**ABHD12B Protein ABHD12B in Homo sapiens [Q7Z5M8]**

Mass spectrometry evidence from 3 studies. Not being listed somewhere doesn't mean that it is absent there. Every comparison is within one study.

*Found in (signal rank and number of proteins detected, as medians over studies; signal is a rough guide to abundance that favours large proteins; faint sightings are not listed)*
* decidua  #1100 of 1900 (1 study)
* organotypic epidermis  #4200 of 6700 (1 study)

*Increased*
* abrocitinib 4 weeks vs before treatment, lesional skin, in skin tape strips from adults with moderate-to-severe atopic dermatitis, abrocitinib arm: 2.4-fold (n=11)